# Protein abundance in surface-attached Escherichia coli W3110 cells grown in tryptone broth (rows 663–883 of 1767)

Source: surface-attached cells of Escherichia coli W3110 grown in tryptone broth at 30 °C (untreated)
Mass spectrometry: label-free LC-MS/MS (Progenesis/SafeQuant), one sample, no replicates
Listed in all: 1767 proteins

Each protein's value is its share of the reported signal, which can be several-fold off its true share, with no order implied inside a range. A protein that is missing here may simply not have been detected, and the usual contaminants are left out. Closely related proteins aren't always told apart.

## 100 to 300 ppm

| gene | accession | description |
| --- | --- | --- |
| ahr | P27250 | Aldehyde reductase Ahr |
| astE | P76215 | Succinylglutamate desuccinylase |
| carA | P0A6F1 | Carbamoyl phosphate synthase small chain |
| cbpA | P36659 | Curved DNA-binding protein |
| chrR | P0AGE6 | Quinone reductase |
| cmk | P0A6I0 | Cytidylate kinase |
| crl | P24251 | Sigma factor-binding protein Crl |
| csgG | P0AEA2 | Curli production assembly/transport component CsgG |
| csrA | P69913 | Carbon storage regulator |
| cysI | P17846 | Sulfite reductase [NADPH] hemoprotein beta-component |
| def | P0A6K3 | Peptide deformylase |
| dnaJ | P08622 | Chaperone protein DnaJ |
| fadH | P42593 | 2,4-dienoyl-CoA reductase [(2E)-enoyl-CoA-producing] |
| fdhE | P13024 | Protein FdhE |
| folD | P24186 | Bifunctional protein FolD |
| folE | P0A6T5 | GTP cyclohydrolase 1 |
| fre | P0AEN1 | NAD(P)H-flavin reductase |
| ftnA | P0A998 | Bacterial non-heme ferritin |
| glpD | P13035 | Aerobic glycerol-3-phosphate dehydrogenase |
| glpQ | P09394 | Glycerophosphodiester phosphodiesterase, periplasmic |
| gntR | P0ACP5 | HTH-type transcriptional regulator GntR |
| gpr | Q46851 | L-glyceraldehyde 3-phosphate reductase |
| gshB | P04425 | Glutathione synthetase |
| hemE | P29680 | Uroporphyrinogen decarboxylase |
| hisG | P60757 | ATP phosphoribosyltransferase |
| hiuH | P76341 | 5-hydroxyisourate hydrolase |
| kdpB | P03960 | Potassium-transporting ATPase ATP-binding subunit |
| lolA | P61316 | Outer-membrane lipoprotein carrier protein |
| lolB | P61320 | Outer-membrane lipoprotein LolB |
| mak | P23917 | Fructokinase |
| manZ | P69805 | PTS system mannose-specific EIID component |
| mdoD | P40120 | Glucans biosynthesis protein D |
| mlaD | P64604 | Intermembrane phospholipid transport system binding protein MlaD |
| mnmA | P25745 | tRNA-specific 2-thiouridylase MnmA |
| narZ | P19319 | Respiratory nitrate reductase 2 alpha chain |
| nlpD | P0ADA3 | Murein hydrolase activator NlpD |
| pitA | P0AFJ7 | Low-affinity inorganic phosphate transporter PitA |
| plsB | P0A7A7 | Glycerol-3-phosphate acyltransferase |
| pntA | P07001 | NAD(P) transhydrogenase subunit alpha |
| ppnP | P0C037 | Pyrimidine/purine nucleoside phosphorylase |
| proC | P0A9L8 | Pyrroline-5-carboxylate reductase |
| purF | P0AG16 | Amidophosphoribosyltransferase |
| putP | P07117 | Sodium/proline symporter |
| raiA | P0AD49 | Ribosome-associated inhibitor A |
| rdgC | P36767 | Recombination-associated protein RdgC |
| rfbD | P37760 | dTDP-4-dehydrorhamnose reductase |
| rluB | P37765 | Ribosomal large subunit pseudouridine synthase B |
| rnk | P0AFW4 | Regulator of nucleoside diphosphate kinase |
| rob | P0ACI0 | Right origin-binding protein |
| rsmC | P39406 | Ribosomal RNA small subunit methyltransferase C |
| secG | P0AG99 | Protein-export membrane protein SecG |
| slt | P0AGC3 | Soluble lytic murein transglycosylase |
| speE | P09158 | Polyamine aminopropyltransferase |
| srmB | P21507 | ATP-dependent RNA helicase SrmB |
| tas | P0A9T4 | Protein tas |
| thrA | P00561 | Bifunctional aspartokinase/homoserine dehydrogenase 1 |
| tldD | P0AGG8 | Metalloprotease TldD |
| trpB | P0A879 | Tryptophan synthase beta chain |
| trpS | P00954 | Tryptophan--tRNA ligase |
| uvrB | P0A8F8 | UvrABC system protein B |
| xthA | P09030 | Exodeoxyribonuclease III |
| yaiA | P0AAN5 | Uncharacterized protein YaiA |
| ybaA | P0AAQ6 | Uncharacterized protein YbaA |
| ybiT | P0A9U3 | Probable ATP-binding protein YbiT |
| ydhF | P76187 | Oxidoreductase YdhF |
| yebV | P64503 | Uncharacterized protein YebV |
| yfbU | P0A8W8 | UPF0304 protein YfbU |
| yfcZ | P0AD33 | UPF0381 protein YfcZ |
| yfhM | P76578 | Alpha-2-macroglobulin |
| ygeX | P66899 | Diaminopropionate ammonia-lyase |
| ygjR | P42599 | Uncharacterized oxidoreductase YgjR |
| yhbS | P63417 | Uncharacterized N-acetyltransferase YhbS |
| yibF | P0ACA1 | Uncharacterized GST-like protein YibF |
| yjbR | P0AF50 | Uncharacterized protein YjbR |
| yjcE | P32703 | Uncharacterized Na(+)/H(+) exchanger YjcE |
| yjdM | P0AFJ1 | Protein YjdM |

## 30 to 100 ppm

| symbol | protein id | protein |
| --- | --- | --- |
| aphA | P0AE22 | Class B acid phosphatase |
| apt | P69503 | Adenine phosphoribosyltransferase |
| araF | P02924 | L-arabinose-binding periplasmic protein |
| argE | P23908 | Acetylornithine deacetylase |
| aroB | P07639 | 3-dehydroquinate synthase |
| aroG | P0AB91 | Phospho-2-dehydro-3-deoxyheptonate aldolase, Phe-sensitive |
| artP | P0AAF6 | Arginine transport ATP-binding protein ArtP |
| asnA | P00963 | Aspartate--ammonia ligase |
| bamE | P0A937 | Outer membrane protein assembly factor BamE |
| cnoX | P77395 | Chaperedoxin |
| cpdB | P08331 | 2',3'-cyclic-nucleotide 2'-phosphodiesterase/3'-nucleotidase |
| cpoB | P45955 | Cell division coordinator CpoB |
| cra | P0ACP1 | Catabolite repressor/activator |
| csgB | P0ABK7 | Minor curlin subunit |
| cspA | P0A9X9 | Cold shock protein CspA |
| cydB | P0ABK2 | Cytochrome bd-I ubiquinol oxidase subunit 2 |
| cysE | P0A9D4 | Serine acetyltransferase |
| cysJ | P38038 | Sulfite reductase [NADPH] flavoprotein alpha-component |
| cysP | P16700 | Thiosulfate-binding protein |
| dapB | P04036 | 4-hydroxy-tetrahydrodipicolinate reductase |
| ddlA | P0A6J8 | D-alanine--D-alanine ligase A |
| dnaA | P03004 | Chromosomal replication initiator protein DnaA |
| engB | P0A6P7 | Probable GTP-binding protein EngB |
| entA | P15047 | 2,3-dihydro-2,3-dihydroxybenzoate dehydrogenase |
| entE | P10378 | Enterobactin synthase component E |
| erfK | P39176 | Probable L,D-transpeptidase ErfK/SrfK |
| fecA | P13036 | Fe(3+) dicitrate transport protein FecA |
| fic | P20605 | Probable protein adenylyltransferase Fic |
| flgK | P33235 | Flagellar hook-associated protein 1 |
| folA | P0ABQ4 | Dihydrofolate reductase |
| fruA | P20966 | PTS system fructose-specific EIIB'BC component |
| fumB | P14407 | Fumarate hydratase class I, anaerobic |
| galK | P0A6T3 | Galactokinase |
| gdhA | P00370 | NADP-specific glutamate dehydrogenase |
| glcG | P0AEQ1 | Protein GlcG |
| glnB | P0A9Z1 | Nitrogen regulatory protein P-II 1 |
| glpX | P0A9C9 | Fructose-1,6-bisphosphatase 1 class 2 |
| gpsA | P0A6S7 | Glycerol-3-phosphate dehydrogenase [NAD(P)+] |
| gshA | P0A6W9 | Glutamate--cysteine ligase |
| hisC | P06986 | Histidinol-phosphate aminotransferase |
| hscA | P0A6Z1 | Chaperone protein HscA |
| hybC | P0ACE0 | Hydrogenase-2 large chain |
| iadA | P39377 | Isoaspartyl dipeptidase |
| ilvB | P08142 | Acetolactate synthase isozyme 1 large subunit |
| ilvC | P05793 | Ketol-acid reductoisomerase (NADP(+)) |
| ivy | P0AD59 | Inhibitor of vertebrate lysozyme |
| kdgK | P37647 | 2-dehydro-3-deoxygluconokinase |
| kdgR | P76268 | HTH-type transcriptional regulator KdgR |
| kdsB | P04951 | 3-deoxy-manno-octulosonate cytidylyltransferase |
| lamB | P02943 | Maltoporin |
| lepB | P00803 | Signal peptidase I |
| lexA | P0A7C2 | LexA repressor |
| ligA | P15042 | DNA ligase |
| lptA | P0ADV1 | Lipopolysaccharide export system protein LptA |
| ltaE | P75823 | Low specificity L-threonine aldolase |
| malK | P68187 | Maltose/maltodextrin import ATP-binding protein MalK |
| miaB | P0AEI1 | tRNA-2-methylthio-N(6)-dimethylallyladenosine synthase |
| mlaA | P76506 | Intermembrane phospholipid transport system lipoprotein MlaA |
| mpl | P37773 | UDP-N-acetylmuramate--L-alanyl-gamma-D-glutamyl-meso-2,6-diaminoheptandioate ligase |
| mscS | P0C0S1 | Small-conductance mechanosensitive channel |
| msrP | P76342 | Protein-methionine-sulfoxide reductase catalytic subunit MsrP |
| mtlD | P09424 | Mannitol-1-phosphate 5-dehydrogenase |
| murC | P17952 | UDP-N-acetylmuramate--L-alanine ligase |
| murD | P14900 | UDP-N-acetylmuramoylalanine--D-glutamate ligase |
| murE | P22188 | UDP-N-acetylmuramoyl-L-alanyl-D-glutamate--2,6-diaminopimelate ligase |
| nagA | P0AF18 | N-acetylglucosamine-6-phosphate deacetylase |
| nagC | P0AF20 | DNA-binding transcriptional dual regulator NagC |
| narL | P0AF28 | Nitrate/nitrite response regulator protein NarL |
| nfsA | P17117 | Oxygen-insensitive NADPH nitroreductase |
| nuoA | P0AFC3 | NADH-quinone oxidoreductase subunit A |
| oppC | P0AFH6 | Oligopeptide transport system permease protein OppC |
| parC | P0AFI2 | DNA topoisomerase 4 subunit A |
| patZ | P76594 | Peptidyl-lysine N-acetyltransferase PatZ |
| pepE | P0A7C6 | Peptidase E |
| pflA | P0A9N4 | Pyruvate formate-lyase 1-activating enzyme |
| potA | P69874 | Spermidine/putrescine import ATP-binding protein PotA |
| ppiC | P0A9L5 | Peptidyl-prolyl cis-trans isomerase C |
| prmB | P39199 | Ribosomal protein uL3 glutamine methyltransferase |
| pstS | P0AG82 | Phosphate-binding protein PstS |
| purU | P37051 | Formyltetrahydrofolate deformylase |
| pyrF | P08244 | Orotidine 5'-phosphate decarboxylase |
| pyrH | P0A7E9 | Uridylate kinase |
| rapZ | P0A894 | RNase adapter protein RapZ |
| rbfA | P0A7G2 | 30S ribosome-binding factor |
| ribC | P0AFU8 | Riboflavin synthase |
| ribD | P25539 | Riboflavin biosynthesis protein RibD |
| rimM | P0A7X6 | Ribosome maturation factor RimM |
| rimO | P0AEI4 | Ribosomal protein uS12 methylthiotransferase RimO |
| rimP | P0A8A8 | Ribosome maturation factor RimP |
| rlmL | P75864 | Ribosomal RNA large subunit methyltransferase K/L |
| rlpA | P10100 | Endolytic peptidoglycan transglycosylase RlpA |
| rluD | P33643 | Ribosomal large subunit pseudouridine synthase D |
| rof | P0AFW8 | Protein rof |
| roxA | P27431 | Ribosomal protein uL16 3-hydroxylase |
| rpmH | P0A7P5 | Large ribosomal subunit protein bL34 |
| rsmB | P36929 | Ribosomal RNA small subunit methyltransferase B |
| rsmH | P60390 | Ribosomal RNA small subunit methyltransferase H |
| rsuA | P0AA43 | Ribosomal small subunit pseudouridine synthase A |
| secF | P0AG93 | Protein translocase subunit SecF |
| secY | P0AGA2 | Protein translocase subunit SecY |
| selB | P14081 | Selenocysteine-specific elongation factor |
| sohB | P0AG14 | Probable protease SohB |
| speD | P0A7F6 | S-adenosylmethionine decarboxylase proenzyme |
| ssnA | Q46812 | Putative aminohydrolase SsnA |
| tam | P76145 | Trans-aconitate 2-methyltransferase |
| thyA | P0A884 | Thymidylate synthase |
| tmaR | P0A8M6 | Pole-localizer protein TmaR |
| trmB | P0A8I5 | tRNA (guanine-N(7)-)-methyltransferase |
| ubiG | P17993 | Ubiquinone biosynthesis O-methyltransferase |
| usg | P08390 | USG-1 protein |
| uspD | P0AAB8 | Universal stress protein D |
| uvrD | P03018 | DNA helicase II |
| uxuA | P24215 | Mannonate dehydratase |
| wbbI | P37749 | Beta-1,6-galactofuranosyltransferase WbbI |
| wzzE | P0AG00 | ECA polysaccharide chain length modulation protein |
| xseB | P0A8G9 | Exodeoxyribonuclease 7 small subunit |
| xylF | P37387 | D-xylose-binding periplasmic protein |
| ybcJ | P0AAS7 | Putative RNA-binding protein YbcJ |
| ybdR | P77316 | Uncharacterized zinc-type alcohol dehydrogenase-like protein YbdR |
| ybhB | P12994 | UPF0098 protein YbhB |
| ybhG | P75777 | UPF0194 membrane protein YbhG |
| yceH | P29217 | UPF0502 protein YceH |
| ycgB | P29013 | Uncharacterized protein YcgB |
| yciG | P21361 | Uncharacterized protein YciG |
| ydeI | P31130 | Uncharacterized protein YdeI |
| ydgJ | P77376 | Uncharacterized oxidoreductase YdgJ |
| ydhR | P0ACX3 | Putative monooxygenase YdhR |
| yeaY | P0AA91 | Uncharacterized lipoprotein YeaY |
| yebE | P33218 | Inner membrane protein YebE |
| yecA | P0AD05 | Uncharacterized protein YecA |
| yecD | P0ADI7 | Isochorismatase family protein YecD |
| yeeN | P0A8A2 | Probable transcriptional regulatory protein YeeN |
| yeeZ | P0AD12 | Protein YeeZ |
| yfcF | P77544 | Glutathione S-transferase YfcF |
| yfeY | P76537 | Uncharacterized protein YfeY |
| yfgD | P76569 | Uncharacterized protein YfgD |
| yggL | P38521 | Uncharacterized protein YggL |
| ygiM | P0ADT8 | Uncharacterized protein YgiM |
| yhgF | P46837 | Protein YhgF |
| yhhW | P46852 | Quercetin 2,3-dioxygenase |
| yjdC | P0ACU7 | HTH-type transcriptional regulator YjdC |
| ymdB | P0A8D6 | O-acetyl-ADP-ribose deacetylase |
| yqjG | P42620 | Glutathionyl-hydroquinone reductase YqjG |
| ysgA | P56262 | Putative carboxymethylenebutenolidase |
| zntA | P37617 | Zinc/cadmium/lead-transporting P-type ATPase |